Title: TMEM43 Transmembrane protein 43, Felis catus

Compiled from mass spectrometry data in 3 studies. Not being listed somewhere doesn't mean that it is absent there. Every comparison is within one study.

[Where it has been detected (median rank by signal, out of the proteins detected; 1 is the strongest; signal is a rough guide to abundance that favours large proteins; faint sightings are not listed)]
  adipose tissue: no. 110 of 350 (1 study)
  connective tissue: no. 340 of 1800 (1 study)
  renal cortex: no. 990 of 2600 (1 study)
  renal medulla: no. 1000 of 2400 (1 study)
  skeletal muscle: no. 940 of 2100 (1 study)
  oocytes: no. 1700 of 3200 (1 study)